**HDAC3 Histone deacetylase 3, Gallus gallus**

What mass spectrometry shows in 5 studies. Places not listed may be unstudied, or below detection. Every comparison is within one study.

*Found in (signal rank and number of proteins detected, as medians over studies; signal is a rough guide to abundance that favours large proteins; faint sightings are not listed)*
DT40 cells; rank 2700 of 5100 (2 studies, 2600 to 2800)
bursa of Fabricius (Gallus gallus with Reticuloendotheliosis virus); rank 3200 of 5600 (1 study)
midbrain; rank 4000 of 5800 (1 study)
chondrogenic micromass culture; rank 4100 of 5900 (1 study)

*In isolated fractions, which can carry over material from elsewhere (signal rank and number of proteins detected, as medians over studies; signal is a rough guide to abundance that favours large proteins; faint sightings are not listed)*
DT40 cells, chromatin; rank 1000 of 4200 (1 study)

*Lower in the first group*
day 15 vs day 1 of chondrogenic culture [chondrogenic micromass cultures from chicken embryonic limb bud chondroprogenitor cells]: 2.1× (n=3)
day 6 vs day 1 of chondrogenic culture [chondrogenic micromass cultures from chicken embryonic limb bud chondroprogenitor cells]: 1.7× (n=3)